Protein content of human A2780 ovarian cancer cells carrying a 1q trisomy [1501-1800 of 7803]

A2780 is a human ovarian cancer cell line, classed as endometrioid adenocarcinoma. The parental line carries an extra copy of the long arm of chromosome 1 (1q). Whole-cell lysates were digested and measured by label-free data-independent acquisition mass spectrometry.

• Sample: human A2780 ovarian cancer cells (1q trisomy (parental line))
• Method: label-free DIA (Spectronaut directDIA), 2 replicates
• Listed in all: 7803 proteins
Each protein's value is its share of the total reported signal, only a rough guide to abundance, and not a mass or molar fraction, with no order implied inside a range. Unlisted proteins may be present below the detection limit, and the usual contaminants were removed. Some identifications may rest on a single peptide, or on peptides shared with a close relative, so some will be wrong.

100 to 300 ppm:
• A1BG – Alpha-1B-glycoprotein [P04217]
• AAAS – Aladin [Q9NRG9]
• AAMP – Angio-associated migratory cell protein [Q13685]
• ABCF2 – ATP-binding cassette sub-family F member 2 [Q9UG63]
• ABRACL – Costars family protein ABRACL [Q9P1F3]
• ACADVL – Very long-chain specific acyl-CoA dehydrogenase, mitochondrial [P49748]
• ACOT13 – Acyl-coenzyme A thioesterase 13 [Q9NPJ3]
• AFG3L2 – Mitochondrial inner membrane m-AAA protease component AFG3L2 [Q9Y4W6]
• AGK – Acylglycerol kinase, mitochondrial [Q53H12]
• AK3 – GTP:AMP phosphotransferase AK3, mitochondrial [Q9UIJ7]
• ALDH1A2 – Retinal dehydrogenase 2 [O94788]
• AP1B1 – AP-1 complex subunit beta-1 [Q10567]
• APOE – Apolipoprotein E [P02649]
• AQR – RNA helicase aquarius [O60306]
• ASAP1 – Arf-GAP with SH3 domain, ANK repeat and PH domain-containing protein 1 [Q9ULH1]
• ATL2 – Atlastin-2 [Q8NHH9]
• ATOX1 – Copper transport protein ATOX1 [O00244]
• ATP5IF1 – ATPase inhibitor, mitochondrial [Q9UII2]
• ATP6V1E1 – V-type proton ATPase subunit E 1 [P36543]
• ATP6V1G1 – V-type proton ATPase subunit G 1 [O75348]
• ATP6V1H – V-type proton ATPase subunit H [Q9UI12]
• AUP1 – Lipid droplet-regulating VLDL assembly factor AUP1 [Q9Y679]
• BAIAP2 – BAR/IMD domain-containing adapter protein 2 [Q9UQB8]
• BPNT1 – 3'(2'),5'-bisphosphate nucleotidase 1 [O95861]
• BRI3BP – BRI3-binding protein [Q8WY22]
• C1orf122 – Uncharacterized protein C1orf122 [Q6ZSJ8]
• CAP2 – Adenylyl cyclase-associated protein 2 [P40123]
• CCDC124 – Coiled-coil domain-containing protein 124 [Q96CT7]
• CEBPZ – CCAAT/enhancer-binding protein zeta [Q03701]
• CEMIP2 – Cell surface hyaluronidase CEMIP2 [Q9UHN6]
• CENPF – Centromere protein F [P49454]
• CHAMP1 – Chromosome alignment-maintaining phosphoprotein 1 [Q96JM3]
• CHERP – Calcium homeostasis endoplasmic reticulum protein [Q8IWX8]
• CHMP2B – Charged multivesicular body protein 2b [Q9UQN3]
• CIAO1 – Probable cytosolic iron-sulfur protein assembly protein CIAO1 [O76071]
• CLASP1 – CLIP-associating protein 1 [Q7Z460]
• CNPY2 – Protein canopy homolog 2 [Q9Y2B0]
• COA4 – Cytochrome c oxidase assembly factor 4 homolog, mitochondrial [Q9NYJ1]
• COIL – Coilin [P38432]
• COPG1 – Coatomer subunit gamma-1 [Q9Y678]
• COPS5 – COP9 signalosome complex subunit 5 [Q92905]
• COPS8 – COP9 signalosome complex subunit 8 [Q99627]
• COX20 – Cytochrome c oxidase assembly protein COX20, mitochondrial [Q5RI15]
• CPNE1 – Copine-1 [Q99829]
• CPOX – Oxygen-dependent coproporphyrinogen-III oxidase, mitochondrial [P36551]
• CPSF1 – Cleavage and polyadenylation specificity factor subunit 1 [Q10570]
• CPSF3 – Cleavage and polyadenylation specificity factor subunit 3 [Q9UKF6]
• CPSF7 – Cleavage and polyadenylation specificity factor subunit 7 [Q8N684]
• CRABP1 – Cellular retinoic acid-binding protein 1 [P29762]
• CRYZ – Quinone oxidoreductase [Q08257]
• CTDSPL2 – CTD small phosphatase-like protein 2 [Q05D32]
• CWF19L1 – CWF19-like protein 1 [Q69YN2]
• CYB5B – Cytochrome b5 type B [O43169]
• CYB5R3 – NADH-cytochrome b5 reductase 3 [P00387]
• DDX50 – ATP-dependent RNA helicase DDX50 [Q9BQ39]
• DDX54 – ATP-dependent RNA helicase DDX54 [Q8TDD1]
• DDX56 – Probable ATP-dependent RNA helicase DDX56 [Q9NY93]
• DDX60 – Probable ATP-dependent RNA helicase DDX60 [Q8IY21]
• DHX57 – Putative ATP-dependent RNA helicase DHX57 [Q6P158]
• DIS3 – Exosome complex exonuclease RRP44 [Q9Y2L1]
• DKC1 – H/ACA ribonucleoprotein complex subunit DKC1 [O60832]
• DNAAF5 – Dynein axonemal assembly factor 5 [Q86Y56]
• DNAJC13 – DnaJ homolog subfamily C member 13 [O75165]
• DNAJC9 – DnaJ homolog subfamily C member 9 [Q8WXX5]
• DNMT1 – DNA (cytosine-5)-methyltransferase 1 [P26358]
• DR1 – Protein Dr1 [Q01658]
• DRAP1 – Dr1-associated corepressor [Q14919]
• DYNC1LI2 – Cytoplasmic dynein 1 light intermediate chain 2 [O43237]
• ECH1 – Delta(3,5)-Delta(2,4)-dienoyl-CoA isomerase, mitochondrial [Q13011]
• ECHDC1 – Ethylmalonyl-CoA decarboxylase [Q9NTX5]
• ECI2 – Enoyl-CoA delta isomerase 2 [O75521]
• EFHD2 – EF-hand domain-containing protein D2 [Q96C19]
• EIF4G3 – Eukaryotic translation initiation factor 4 gamma 3 [O43432]
• ENY2 – Transcription and mRNA export factor ENY2 [Q9NPA8]
• EPB41 – Protein 4.1 [P11171]
• EPS15L1 – Epidermal growth factor receptor substrate 15-like 1 [Q9UBC2]
• ERAL1 – GTPase Era, mitochondrial [O75616]
• ERBB2 – Receptor tyrosine-protein kinase erbB-2 [P04626]
• EXOSC3 – Exosome complex component RRP40 [Q9NQT5]
• EXOSC8 – Exosome complex component RRP43 [Q96B26]
• FAF1 – FAS-associated factor 1 [Q9UNN5]
• FAF2 – FAS-associated factor 2 [Q96CS3]
• FAHD2A – Oxaloacetate tautomerase FAHD2A, mitochondrial [Q96GK7]
• FAR1 – Fatty acyl-CoA reductase 1 [Q8WVX9]
• FDXR – NADPH:adrenodoxin oxidoreductase, mitochondrial [P22570]
• FERMT2 – Fermitin family homolog 2 [Q96AC1]
• FKBP8 – Peptidyl-prolyl cis-trans isomerase FKBP8 [Q14318]
• FNDC3A – Fibronectin type-III domain-containing protein 3A [Q9Y2H6]
• FXR1 – RNA-binding protein FXR1 [P51114]
• GATAD2B – Transcriptional repressor p66-beta [Q8WXI9]
• GEMIN5 – Gem-associated protein 5 [Q8TEQ6]
• GET4 – Golgi to ER traffic protein 4 homolog [Q7L5D6]
• GFPT2 – Glutamine--fructose-6-phosphate aminotransferase [isomerizing] 2 [O94808]
• GIT2 – ARF GTPase-activating protein GIT2 [Q14161]
• GLS – Glutaminase kidney isoform, mitochondrial [O94925]
• GMPPB – Mannose-1-phosphate guanylyltransferase catalytic subunit beta [Q9Y5P6]
• GNAI3 – Guanine nucleotide-binding protein G(i) subunit alpha-3 [P08754]
• GNPNAT1 – Glucosamine 6-phosphate N-acetyltransferase [Q96EK6]
• GPD2 – Glycerol-3-phosphate dehydrogenase, mitochondrial [P43304]
• GPM6A – Neuronal membrane glycoprotein M6-a [P51674]
• GRHPR – Glyoxylate reductase/hydroxypyruvate reductase [Q9UBQ7]
• GSN – Gelsolin [P06396]
• GTF2A1 – Transcription initiation factor IIA subunit 1 [P52655]
• GTF3C1 – General transcription factor 3C polypeptide 1 [Q12789]
• H1-0 – Histone H1.0 [P07305]
• H1-10 – Histone H1.10 [Q92522]
• HDGFL3 – Hepatoma-derived growth factor-related protein 3 [Q9Y3E1]
• HEATR3 – HEAT repeat-containing protein 3 [Q7Z4Q2]
• HGH1 – Protein HGH1 homolog [Q9BTY7]
• HIBCH – 3-hydroxyisobutyryl-CoA hydrolase, mitochondrial [Q6NVY1]
• HK1 – Hexokinase-1 [P19367]
• HLA-C – HLA class I histocompatibility antigen, C alpha chain [P10321]
• HOXB6 – Homeobox protein Hox-B6 [P17509]
• HPS1 – BLOC-3 complex member HPS1 [Q92902]
• HSPBP1 – Hsp70-binding protein 1 [Q9NZL4]
• HTATSF1 – 17S U2 SnRNP complex component HTATSF1 [O43719]
• HUWE1 – E3 ubiquitin-protein ligase HUWE1 [Q7Z6Z7]
• IDI1 – Isopentenyl-diphosphate Delta-isomerase 1 [Q13907]
• IGF2BP3 – Insulin-like growth factor 2 mRNA-binding protein 3 [O00425]
• IMP4 – U3 small nucleolar ribonucleoprotein protein IMP4 [Q96G21]
• INPP5B – Type II inositol 1,4,5-trisphosphate 5-phosphatase [P32019]
• IVD – Isovaleryl-CoA dehydrogenase, mitochondrial [P26440]
• KLC1 – Kinesin light chain 1 [Q07866]
• KRR1 – KRR1 small subunit processome component homolog [Q13601]
• KTN1 – Kinectin [Q86UP2]
• LANCL1 – Glutathione S-transferase LANCL1 [O43813]
• LMAN1 – Protein ERGIC-53 [P49257]
• LRBA – Lipopolysaccharide-responsive and beige-like anchor protein [P50851]
• LRPAP1 – Alpha-2-macroglobulin receptor-associated protein [P30533]
• LRRC40 – Leucine-rich repeat-containing protein 40 [Q9H9A6]
• LRWD1 – Leucine-rich repeat and WD repeat-containing protein 1 [Q9UFC0]
• LSM2 – U6 snRNA-associated Sm-like protein LSm2 [Q9Y333]
• LUC7L – Putative RNA-binding protein Luc7-like 1 [Q9NQ29]
• MAP7D1 – MAP7 domain-containing protein 1 [Q3KQU3]
• MLLT11 – Protein AF1q [Q13015]
• MRPL13 – Large ribosomal subunit protein uL13m [Q9BYD1]
• MRPL14 – Large ribosomal subunit protein uL14m [Q6P1L8]
• MRPL16 – Large ribosomal subunit protein uL16m [Q9NX20]
• MRPL18 – Large ribosomal subunit protein uL18m [Q9H0U6]
• MRPL20 – Large ribosomal subunit protein bL20m [Q9BYC9]
• MRPL23 – Large ribosomal subunit protein uL23m [Q16540]
• MRPL39 – Large ribosomal subunit protein mL39 [Q9NYK5]
• MRPL4 – Large ribosomal subunit protein uL4m [Q9BYD3]
• MRPL43 – Large ribosomal subunit protein mL43 [Q8N983]
• MRPL50 – Large ribosomal subunit protein mL50 [Q8N5N7]
• MRPL58 – Large ribosomal subunit protein mL62 [Q14197]
• MRPS28 – Small ribosomal subunit protein bS1m [Q9Y2Q9]
• MRPS6 – Small ribosomal subunit protein bS6m [P82932]
• MRPS7 – Small ribosomal subunit protein uS7m [Q9Y2R9]
• MRPS9 – Small ribosomal subunit protein uS9m [P82933]
• MT-CYB – Cytochrome b [P00156]
• MTPN – Myotrophin [P58546]
• MYCBP – c-Myc-binding protein [Q99417]
• MYO5C – Unconventional myosin-Vc [Q9NQX4]
• NAA10 – N-alpha-acetyltransferase 10 [P41227]
• NCAPD2 – Condensin complex subunit 1 [Q15021]
• NCBP1 – Nuclear cap-binding protein subunit 1 [Q09161]
• NDUFA10 – NADH dehydrogenase [ubiquinone] 1 alpha subcomplex subunit 10, mitochondrial [O95299]
• NDUFA2 – NADH dehydrogenase [ubiquinone] 1 alpha subcomplex subunit 2 [O43678]
• NDUFA3 – NADH dehydrogenase [ubiquinone] 1 alpha subcomplex subunit 3 [O95167]
• NDUFA8 – NADH dehydrogenase [ubiquinone] 1 alpha subcomplex subunit 8 [P51970]
• NDUFAB1 – Acyl carrier protein, mitochondrial [O14561]
• NDUFAF2 – NADH dehydrogenase [ubiquinone] 1 alpha subcomplex assembly factor 2 [Q8N183]
• NDUFC2 – NADH dehydrogenase [ubiquinone] 1 subunit C2 [O95298]
• NDUFV1 – NADH dehydrogenase [ubiquinone] flavoprotein 1, mitochondrial [P49821]
• NFU1 – NFU1 iron-sulfur cluster scaffold homolog, mitochondrial [Q9UMS0]
• NHP2 – H/ACA ribonucleoprotein complex subunit 2 [Q9NX24]
• NLN – Neurolysin, mitochondrial [Q9BYT8]
• NME4 – Nucleoside diphosphate kinase, mitochondrial [O00746]
• NOC3L – Nucleolar complex protein 3 homolog [Q8WTT2]
• NPLOC4 – Nuclear protein localization protein 4 homolog [Q8TAT6]
• NRAS – GTPase NRas [P01111]
• NT5C2 – Cytosolic purine 5'-nucleotidase [P49902]
• NTMT1 – N-terminal Xaa-Pro-Lys N-methyltransferase 1 [Q9BV86]
• NUDCD1 – NudC domain-containing protein 1 [Q96RS6]
• NUP107 – Nuclear pore complex protein Nup107 [P57740]
• NUP160 – Nuclear pore complex protein Nup160 [Q12769]
• NUP214 – Nuclear pore complex protein Nup214 [P35658]
• NUP50 – Nuclear pore complex protein Nup50 [Q9UKX7]
• NUP54 – Nucleoporin p54 [Q7Z3B4]
• NUP88 – Nuclear pore complex protein Nup88 [Q99567]
• OGDH – 2-oxoglutarate dehydrogenase complex component E1 [Q02218]
• OSBP – Oxysterol-binding protein 1 [P22059]
• PAPOLA – Poly(A) polymerase alpha [P51003]
• PAPSS1 – Bifunctional 3'-phosphoadenosine 5'-phosphosulfate synthase 1 [O43252]
• PBDC1 – Protein PBDC1 [Q9BVG4]
• PDE12 – 2',5'-phosphodiesterase 12 [Q6L8Q7]
• PDE4D – 3',5'-cyclic-AMP phosphodiesterase 4D [Q08499]
• PDS5B – Sister chromatid cohesion protein PDS5 homolog B [Q9NTI5]
• PFDN6 – Prefoldin subunit 6 [O15212]
• PGM3 – Phosphoacetylglucosamine mutase [O95394]
• PICALM – Phosphatidylinositol-binding clathrin assembly protein [Q13492]
• PLAA – Phospholipase A-2-activating protein [Q9Y263]
• PLPBP – Pyridoxal phosphate homeostasis protein [O94903]
• POGLUT3 – Protein O-glucosyltransferase 3 [Q7Z4H8]
• POGZ – Pogo transposable element with ZNF domain [Q7Z3K3]
• POLR1G – DNA-directed RNA polymerase I subunit RPA34 [O15446]
• POLR2B – DNA-directed RNA polymerase II subunit RPB2 [P30876]
• PPM1B – Protein phosphatase 1B [O75688]
• PPP1R12A – Protein phosphatase 1 regulatory subunit 12A [O14974]
• PPP6R3 – Serine/threonine-protein phosphatase 6 regulatory subunit 3 [Q5H9R7]
• PPWD1 – Peptidylprolyl isomerase domain and WD repeat-containing protein 1 [Q96BP3]
• PRIM2 – DNA primase large subunit [P49643]
• PRKAR2A – cAMP-dependent protein kinase type II-alpha regulatory subunit [P13861]
• PRPF6 – Pre-mRNA-processing factor 6 [O94906]
• PRPSAP1 – Phosphoribosyl pyrophosphate synthase-associated protein 1 [Q14558]
• PRRC2A – Protein PRRC2A [P48634]
• PTK7 – Inactive tyrosine-protein kinase 7 [Q13308]
• PTRHD1 – Putative peptidyl-tRNA hydrolase PTRHD1 [Q6GMV3]
• PTS – 6-pyruvoyl tetrahydrobiopterin synthase [Q03393]
• PYGB – Glycogen phosphorylase, brain form [P11216]
• QKI – KH domain-containing RNA-binding protein QKI [Q96PU8]
• RAB11FIP1 – Rab11 family-interacting protein 1 [Q6WKZ4]
• RAB21 – Ras-related protein Rab-21 [Q9UL25]
• RBM17 – Splicing factor 45 [Q96I25]
• RBM4 – RNA-binding protein 4 [Q9BWF3]
• RELA – Transcription factor p65 [Q04206]
• RFC3 – Replication factor C subunit 3 [P40938]
• RHOC – Rho-related GTP-binding protein RhoC [P08134]
• RIC8A – Chaperone Ric-8A [Q9NPQ8]
• RMDN2 – Regulator of microtubule dynamics protein 2 [Q96LZ7]
• RNF2 – E3 ubiquitin-protein ligase RING2 [Q99496]
• RPF2 – Ribosome production factor 2 homolog [Q9H7B2]
• RPRD1B – Regulation of nuclear pre-mRNA domain-containing protein 1B [Q9NQG5]
• SACM1L – Phosphatidylinositol-3-phosphatase SAC1 [Q9NTJ5]
• SAMHD1 – Deoxynucleoside triphosphate triphosphohydrolase SAMHD1 [Q9Y3Z3]
• SAP30BP – SAP30-binding protein [Q9UHR5]
• SBNO1 – Protein strawberry notch homolog 1 [A3KN83]
• SCFD1 – Sec1 family domain-containing protein 1 [Q8WVM8]
• SCO1 – Protein SCO1 homolog, mitochondrial [O75880]
• SCP2 – Sterol carrier protein 2 [P22307]
• SEC22B – Vesicle-trafficking protein SEC22b [O75396]
• SEC63 – Translocation protein SEC63 homolog [Q9UGP8]
• SETD1A – Histone-lysine N-methyltransferase SETD1A [O15047]
• SF3B4 – Splicing factor 3B subunit 4 [Q15427]
• SKIC8 – Superkiller complex protein 8 [Q9GZS3]
• SLC12A2 – Solute carrier family 12 member 2 [P55011]
• SLC16A1 – Monocarboxylate transporter 1 [P53985]
• SLC29A1 – Equilibrative nucleoside transporter 1 [Q99808]
• SLC35B2 – Adenosine 3'-phospho 5'-phosphosulfate transporter 1 [Q8TB61]
• SMC3 – Structural maintenance of chromosomes protein 3 [Q9UQE7]
• SMU1 – WD40 repeat-containing protein SMU1 [Q2TAY7]
• SNCA – Alpha-synuclein [P37840]
• SON – Protein SON [P18583]
• SPAG7 – Sperm-associated antigen 7 [O75391]
• SRI – Sorcin [P30626]
• SRP54 – Signal recognition particle subunit SRP54 [P61011]
• SRP72 – Signal recognition particle subunit SRP72 [O76094]
• SRSF11 – Serine/arginine-rich splicing factor 11 [Q05519]
• STK26 – Serine/threonine-protein kinase 26 [Q9P289]
• STOM – Stomatin [P27105]
• SULT2B1 – Sulfotransferase 2B1 [O00204]
• SVIL – Supervillin [O95425]
• SYNM – Synemin [O15061]
• TAGLN3 – Transgelin-3 [Q9UI15]
• TBCB – Tubulin-folding cofactor B [Q99426]
• TBCE – Tubulin-specific chaperone E [Q15813]
• TBL2 – Transducin beta-like protein 2 [Q9Y4P3]
• TBL3 – Transducin beta-like protein 3 [Q12788]
• TECR – Very-long-chain enoyl-CoA reductase [Q9NZ01]
• TFB2M – Dimethyladenosine transferase 2, mitochondrial [Q9H5Q4]
• TM9SF3 – Transmembrane 9 superfamily member 3 [Q9HD45]
• TM9SF4 – Transmembrane 9 superfamily member 4 [Q92544]
• TMED5 – Transmembrane emp24 domain-containing protein 5 [Q9Y3A6]
• TMED9 – Transmembrane emp24 domain-containing protein 9 [Q9BVK6]
• TNMD – Tenomodulin [Q9H2S6]
• TOMM34 – Mitochondrial import receptor subunit TOM34 [Q15785]
• TOMM5 – Mitochondrial import receptor subunit TOM5 homolog [Q8N4H5]
• TOMM70 – Mitochondrial import receptor subunit TOM70 [O94826]
• TP53I3 – Quinone oxidoreductase PIG3 [Q53FA7]
• TPD52 – Tumor protein D52 [P55327]
• TSPO – Translocator protein [P30536]
• TSR1 – Pre-rRNA-processing protein TSR1 homolog [Q2NL82]
• TXNRD1 – Thioredoxin reductase 1, cytoplasmic [Q16881]
• UBA3 – NEDD8-activating enzyme E1 catalytic subunit [Q8TBC4]
• UBE2T – Ubiquitin-conjugating enzyme E2 T [Q9NPD8]
• UBFD1 – Ubiquitin domain-containing protein UBFD1 [O14562]
• UBR4 – E3 ubiquitin-protein ligase UBR4 [Q5T4S7]
• UQCRB – Cytochrome b-c1 complex subunit 7 [P14927]
• UQCRH – Cytochrome b-c1 complex subunit 6, mitochondrial [P07919]
• USP7 – Ubiquitin carboxyl-terminal hydrolase 7 [Q93009]
• UTP15 – U3 small nucleolar RNA-associated protein 15 homolog [Q8TED0]
• VPS25 – Vacuolar protein-sorting-associated protein 25 [Q9BRG1]
• VPS52 – Vacuolar protein sorting-associated protein 52 homolog [Q8N1B4]
• WBP11 – WW domain-binding protein 11 [Q9Y2W2]
• WDHD1 – WD repeat and HMG-box DNA-binding protein 1 [O75717]
• WDR12 – Ribosome biogenesis protein WDR12 [Q9GZL7]
• WDR3 – WD repeat-containing protein 3 [Q9UNX4]
• WDR33 – pre-mRNA 3' end processing protein WDR33 [Q9C0J8]
• WDR62 – WD repeat-containing protein 62 [O43379]
• XPO7 – Exportin-7 [Q9UIA9]
• XRCC1 – DNA repair protein XRCC1 [P18887]
• YARS2 – Tyrosine--tRNA ligase, mitochondrial [Q9Y2Z4]
• ZNF292 – Zinc finger protein 292 [O60281]
• ZNF326 – DBIRD complex subunit ZNF326 [Q5BKZ1]
• ZNF428 – Zinc finger protein 428 [Q96B54]
• ZPR1 – Zinc finger protein ZPR1 [O75312]
• ZRANB2 – Zinc finger Ran-binding domain-containing protein 2 [O95218]
• ZW10 – Centromere/kinetochore protein zw10 homolog [O43264]
• ZYX – Zyxin [Q15942]